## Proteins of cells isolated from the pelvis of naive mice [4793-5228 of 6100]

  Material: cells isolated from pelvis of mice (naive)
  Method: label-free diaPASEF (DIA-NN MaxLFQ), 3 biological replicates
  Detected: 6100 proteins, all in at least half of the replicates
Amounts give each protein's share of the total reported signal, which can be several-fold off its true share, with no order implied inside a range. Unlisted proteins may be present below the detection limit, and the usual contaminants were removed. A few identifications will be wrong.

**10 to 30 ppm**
  Abcc1 [O35379]
  Abi3 [Q8BYZ1]
  Ablim1 [Q8K4G5]
  Abtb3 [Q6GQW0]
  Acad11 [Q80XL6]
  Acnat1 [A2AKK5]
  Actr10 [Q9QZB7]
  Afg3l1 [Q920A7]
  Aftph [Q80WT5]
  Agpat3 [Q9D517]
  Ak4 [Q9WUR9]
  Akap10 [O88845]
  Akt2 [Q60823]
  Alg2 [Q9DBE8]
  Anapc16 [Q9CPV2]
  Ankrd22 [Q9D3J5]
  Ankrd49 [Q8VE42]
  Anks1a [P59672]
  Ano10 [Q8BH79]
  Ap1s1 [P61967]
  Ap4b1 [Q9WV76]
  Ap5z1 [Q3U829]
  Apoa2 [P09813]
  Arhgap23 [Q69ZH9]
  Arhgap26 [Q6ZQ82]
  Ascc3 [E9PZJ8]
  Asf1b [Q9DAP7]
  Asxl2 [Q8BZ32]
  Atad5 [Q4QY64]
  Ate1 [Q9Z2A5]
  Atg12 [Q9CQY1]
  Atg2b [Q80XK6]
  Atg5 [Q99J83]
  Atm [Q62388]
  Atpaf1 [Q811I0]
  Bcas3 [Q8CCN5]
  Bckdk [O55028]
  Becn1 [O88597]
  Bet1 [O35623]
  Bet1l [O35153]
  Bloc1s4 [Q8VED2]
  Bmerb1 [Q8R1Y2]
  Bmp2k [Q91Z96]
  Bmx [P97504]
  Brcc3 [P46737]
  Brd8 [Q8R3B7]
  Bub1b [Q9Z1S0]
  Cactin [Q9CS00]
  Carm1 [Q9WVG6]
  Cav1 [P49817]
  Cavin2 [Q63918]
  Cbr3 [Q8K354]
  Cbx8 [Q9QXV1]
  Ccdc134 [Q8C7V8]
  Ccdc51 [Q3URS9]
  Ccdc71 [Q8VEG0]
  Ccdc86 [Q9JJ89]
  Ccdc88c [Q6VGS5]
  Ccl6 [P27784]
  Cd300lf [Q6SJQ7]
  Cdc123 [Q8CII2]
  Cdc23 [Q8BGZ4]
  Cdca5 [Q9CPY3]
  Cebpa [P53566]
  Cep57 [Q8CEE0]
  Ces1c [P23953]
  Cfap418 [Q3UJP5]
  Cfap65 [Q3V0B4]
  Chaf1b [Q9D0N7]
  Chst12 [Q99LL3]
  Ciao2a [Q9DCL2]
  Cib1 [Q9Z0F4]
  Clec1b [Q9JL99]
  Clec7a [Q6QLQ4]
  Clptm1l [Q8BXA5]
  Cmc2 [Q8K199]
  Cnot7 [Q60809]
  Cntrl [A2AL36]
  Cog6 [Q8R3I3]
  Col11a1 [Q61245]
  Commd1 [Q8K4M5]
  Commd6 [Q3V4B5]
  Coq3 [Q8BMS4]
  Coq5 [Q9CXI0]
  Coq7 [P97478]
  Cpm [Q80V42]
  Crot [Q9DC50]
  Cwf19l2 [Q8BG79]
  Cyth1 [Q9QX11]
  Dapp1 [Q9QXT1]
  Dcaf1 [Q80TR8]
  Dcaf5 [Q80T85]
  Dctn4 [Q8CBY8]
  Dcxr [Q91X52]
  Dennd1a [Q8K382]
  Dennd1b [Q3U1T9]
  Dhx58 [Q99J87]
  Dhx8 [A2A4P0]
  Dip2b [Q3UH60]
  Dmrtc1b [Q2PMX6]
  Dna2 [Q6ZQJ5]
  Dnaja4 [Q9JMC3]
  Dok2 [O70469]
  Drosha [Q5HZJ0]
  Dtnbp1 [Q91WZ8]
  Dusp23 [Q6NT99]
  Dync2li1 [Q8K0T2]
  Eif4e2 [Q8BMB3]
  Enpp1 [P06802]
  Enpp5 [Q9EQG7]
  Ep300 [B2RWS6]
  Ep400 [Q8CHI8]
  Ergic3 [Q9CQE7]
  Eri1 [Q7TMF2]
  Erlec1 [Q8VEH8]
  Erlin1 [Q91X78]
  Ets1 [P27577]
  Exosc1 [Q9DAA6]
  Exosc2 [Q8VBV3]
  Fads1 [Q920L1]
  Fahd2a [Q3TC72]
  Faim [Q9WUD8]
  Fam177a1 [Q8BR63]
  Fam241a [Q9CZL2]
  Fbxo28 [Q8BIG4]
  Fcgr1 [P26151]
  Fcgr4 [A0A0B4J1G0]
  Fmnl2 [A2APV2]
  Fuca2 [Q99KR8]
  Fut8 [Q9WTS2]
  Galc [P54818]
  Gfm2 [Q8R2Q4]
  Ggt5 [Q9Z2A9]
  Gimap1 [P70224]
  Gimap8 [Q75N62]
  Gnaq [P21279]
  Golga4 [Q91VW5]
  Gpr107 [Q8BUV8]
  Gskip [Q8BGR8]
  Gstt1 [Q64471]
  Gtf2e2 [Q9D902]
  H2-T24 [F8VQG4]
  Haao [Q78JT3]
  Haus3 [Q8QZX2]
  Haus6 [Q6NV99]
  Hdac3 [O88895]
  Hdac6 [Q9Z2V5]
  Hemk2 [Q6SKR2]
  Hgsnat [Q3UDW8]
  Hirip3 [Q8BLH7]
  Hmgcs1 [Q8JZK9]
  Hopx [Q8R1H0]
  Hpse [Q6YGZ1]
  Hrc [G5E8J6]
  Hrg [Q9ESB3]
  Hspb7 [P35385]
  Iba57 [Q8CAK1]
  Icoslg [Q9JHJ8]
  Ifit3 [Q64345]
  Igsf6 [P0C6B7]
  Il1r2 [P27931]
  Il1rn [P25085]
  Inip [Q3TXT3]
  Ints6l [Q8BND4]
  Ints8 [Q80V86]
  Ints9 [Q8K114]
  Ipo8 [Q7TMY7]
  Itga2 [Q62469]
  Itgb4 [A2A863]
  Jmjd1c [Q69ZK6]
  Kbtbd11 [Q8BNW9]
  Khnyn [Q80U38]
  Kiaa2013 [Q91X21]
  Kif18b [Q6PFD6]
  Kif20b [Q80WE4]
  Klc4 [Q9DBS5]
  Klhdc4 [Q921I2]
  Kyat1 [Q8BTY1]
  Leng1 [Q9DB98]
  Lipe [P54310]
  Lrch1 [P62046]
  Lsg1 [Q3UM18]
  Ltn1 [Q6A009]
  Ly9 [Q01965]
  Lztfl1 [Q9JHQ5]
  Man1a2 [P39098]
  Man2c1 [Q91W89]
  Map2k2 [Q63932]
  Map3k20 [Q9ESL4]
  Map3k7 [Q62073]
  Marchf5 [Q3KNM2]
  Mbd1 [Q9Z2E2]
  Mblac1 [Q8BWY4]
  Mcat [Q8R3F5]
  Mcl1 [P97287]
  Mdp1 [Q9D967]
  Med24 [Q99K74]
  Med28 [Q920D3]
  Med9 [Q8VCS6]
  Mef2d [Q63943]
  Megf9 [Q8BH27]
  Mertk [Q60805]
  Mettl13 [Q91YR5]
  Mgl2 [A9XX86]
  Mindy3 [Q9CV28]
  Minpp1 [Q9Z2L6]
  Mkrn2 [Q9ERV1]
  Mlkl [Q9D2Y4]
  Mllt10 [O54826]
  Mme [Q61391]
  Mon2 [Q80TL7]
  Morf4l2 [Q9R0Q4]
  Mphosph6 [Q9D1Q1]
  Mrpl14 [Q9D1I6]
  Mrpl40 [Q9Z2Q5]
  Mrpl47 [Q8K2Y7]
  Mrpl49 [Q9CQ40]
  Mrpl55 [Q9CZ83]
  Mrps18b [Q99N84]
  Mrps25 [Q9D125]
  Msl1 [Q6PDM1]
  Msrb2 [Q78J03]
  Msto1 [Q2YDW2]
  Mta3 [Q924K8]
  Mtch1 [Q791T5]
  Mtfp1 [Q9CRB8]
  Mthfd2 [P18155]
  Mthfs [Q9D110]
  Mtmr1 [Q9Z2C4]
  Mtmr9 [Q9Z2D0]
  Mtnd4 [P03911]
  Mtor [Q9JLN9]
  Mxd1 [P50538]
  Mycbp2 [Q7TPH6]
  Myof [Q69ZN7]
  Mzb1 [Q9D8I1]
  Mzt1 [Q8BUR9]
  N4bp2 [F8VQG7]
  Nacc1 [Q7TSZ8]
  Natd1 [Q9DBW3]
  Nbas [E9Q411]
  Ncoa2 [Q61026]
  Ndufaf7 [Q9CWG8]
  Neil3 [Q8K203]
  Neo1 [P97798]
  Nfatc2ip [O09130]
  Nip7 [Q9CXK8]
  Nop10 [Q9CQS2]
  Nop9 [Q8BMC4]
  Notch2 [O35516]
  Nsd2 [Q8BVE8]
  Nsmce2 [Q91VT1]
  Nsmce3 [Q9CPR8]
  Nsrp1 [Q5NCR9]
  Nsun5 [Q8K4F6]
  Nudt16l1 [Q8VHN8]
  Nup35 [Q8R4R6]
  Nup37 [Q9CWU9]
  Odr4 [Q4PJX1]
  Orc1 [Q9Z1N2]
  Orc2 [Q60862]
  Osbpl11 [Q8CI95]
  Osbpl2 [Q8BX94]
  Osbpl7 [A2A716]
  Otub2 [Q9CQX0]
  Otud6b [Q8K2H2]
  Pacsin3 [Q99JB8]
  Palmd [Q9JHU2]
  Pcbd1 [P61458]
  Pck1 [Q9Z2V4]
  Pdp1 [Q3UV70]
  Pdpr [Q7TSQ8]
  Pdzk1ip1 [Q9CQH0]
  Per1 [O35973]
  Pgm3 [Q9CYR6]
  Phrf1 [A6H619]
  Pik3c2a [Q61194]
  Pik3cg [Q9JHG7]
  Pikfyve [Q9Z1T6]
  Pilrb [Q2YFS2]
  Plekhg3 [Q4VAC9]
  Plxdc2 [Q9DC11]
  Pnp2 [Q9D8C9]
  Pnpla7 [A2AJ88]
  Poc5 [Q9DBS8]
  Poglut2 [Q9JHP7]
  Pole [Q9WVF7]
  Polr1a [O35134]
  Pop4 [Q9CR08]
  Ppp2r5e [Q61151]
  Ppp3cb [P48453]
  Ppp4r3b [Q922R5]
  Prkar2a [P12367]
  Prom1 [O54990]
  Prpf38b [Q80SY5]
  Prpf39 [Q8K2Z2]
  Prr14 [Q7TPN9]
  Prrc2b [Q7TPM1]
  Ptgis [O35074]
  Ptk2 [P34152]
  Ptrhd1 [D3Z4S3]
  Pus7 [Q91VU7]
  Q80WR5 – UPF0688 protein C1orf174 homolog
  Q8C3W1 – Uncharacterized protein C1orf198 homolog
  Q8C5K5 – Uncharacterized protein CXorf38 homolog
  Rab24 [P35290]
  Rabggta [Q9JHK4]
  Rars2 [Q3U186]
  Rasa4 [Q6PFQ7]
  Rbck1 [Q9WUB0]
  Rbm12b2/Rbm12b1 [Q66JV4]
  Rcl1 [Q9JJT0]
  Rdh12 [Q8BYK4]
  Rilp [Q5ND29]
  Rmnd5a [Q80YQ8]
  Rnf181 [Q9CY62]
  Rnf214 [Q8BFU3]
  rp9 [P97762]
  Rpap1 [Q80TE0]
  Rpp25l [Q99JH1]
  Rps19bp1 [Q8C6B9]
  Rrp36 [Q3UFY0]
  Sars2 [Q9JJL8]
  Scarb1 [Q61009]
  Scyl2 [Q8CFE4]
  Sde2 [Q8K1J5]
  Sdhaf4 [Q8BTE0]
  Sel1l [Q9Z2G6]
  Sema4b [Q62179]
  Sfr1 [Q8BP27]
  Sin3b [Q62141]
  Sirt1 [Q923E4]
  Skic2 [Q6NZR5]
  Slc25a22 [Q9D6M3]
  Slc27a1 [Q60714]
  Slc28a2 [O88627]
  Slc35b1 [P97858]
  Slc35e1 [Q8CD26]
  Slc37a2 [Q9WU81]
  Slc39a7 [Q31125]
  Slc7a8 [Q9QXW9]
  Slc9a6 [A1L3P4]
  Smarcd1 [Q61466]
  Smc6 [Q924W5]
  Smdt1 [Q9DB10]
  Smtnl2 [Q8CI12]
  Sntb1 [Q99L88]
  Soat1 [Q61263]
  Spc24 [Q9D083]
  Speg [Q62407]
  Spen [Q62504]
  Spg21 [Q9CQC8]
  Spp1 [P10923]
  Sppl2a [Q9JJF9]
  Sppl2b [Q3TD49]
  Spryd4 [Q91WK1]
  Srp9 [P49962]
  Ssx2ip [Q8VC66]
  Stambpl1 [Q76N33]
  Stard10 [Q9JMD3]
  Stard5 [Q9EPQ7]
  Stat2 [Q9WVL2]
  Steap4 [Q923B6]
  Stn1 [Q8K2X3]
  Stx18 [Q8VDS8]
  Stx3 [Q64704]
  Taf12 [Q8VE65]
  Taf6 [Q62311]
  Tal1 [P22091]
  Tamm41 [Q3TUH1]
  Tbce [Q8CIV8]
  Tbl3 [Q8C4J7]
  Tbrg4 [Q91YM4]
  Tha1 [Q6XPS7]
  Thoc6 [Q5U4D9]
  Tjp1 [P39447]
  Tktl1 [Q99MX0]
  Tmem11 [Q8BK08]
  Tmem179b [Q9CY24]
  Tmem214 [Q8BM55]
  Tmppe [D3Z286]
  Tnfaip2 [Q61333]
  Tnfrsf26 [P83626]
  Tnpo2 [Q99LG2]
  Tns3 [Q5SSZ5]
  Toe1 [Q9D2E2]
  Tom1l1 [Q923U0]
  Tor1aip2 [Q8BYU6]
  Tor3a [Q9ER38]
  Trabd [Q99JY4]
  Traf7 [Q922B6]
  Trappc1 [Q5NCF2]
  Trappc2 [Q9CQP2]
  Trappc5 [Q9CQA1]
  Trim12c [D3Z3L3]
  Trim16 [Q99PP9]
  Trmt10c [Q3UFY8]
  Trpv2 [Q9WTR1]
  Tspan33 [Q8R3S2]
  Ttc4 [Q8R3H9]
  Ttc7a [Q8BGB2]
  Tubal3 [Q3UX10]
  Tusc1 [Q673H1]
  Txlng [Q8BHN1]
  Txnl4a [P83877]
  Ube2q1 [Q7TSS2]
  Ube2s [Q921J4]
  Ube3c [Q80U95]
  Ubl3 [Q9Z2M6]
  Ubxn6 [Q99PL6]
  Usf2 [Q64705]
  Utp20 [Q5XG71]
  Utp4 [Q8R2N2]
  Vps13d [B1ART2]
  Vps18 [Q8R307]
  Vps35l [Q8BWQ6]
  Vps39 [Q8R5L3]
  Vps45 [P97390]
  Vps53 [Q8CCB4]
  Wac [Q924H7]
  Washc4 [Q3UMB9]
  Washc5 [Q8C2E7]
  Wdcp [Q6NV72]
  Wdr36 [Q3TAQ9]
  Wdr44 [Q6NVE8]
  Wdr7 [Q920I9]
  Wdr73 [Q9CWR1]
  Wtap [Q9ER69]
  Xaf1 [Q5NBU8]
  Yipf3 [Q3UDR8]
  Zbtb2 [Q3V3W4]
  Zmiz2 [Q8CIE2]
  Zmym4 [A2A791]
  Znf516 [Q7TSH3]
  Znf622 [Q91VY9]
  Znf800 [Q0VEE6]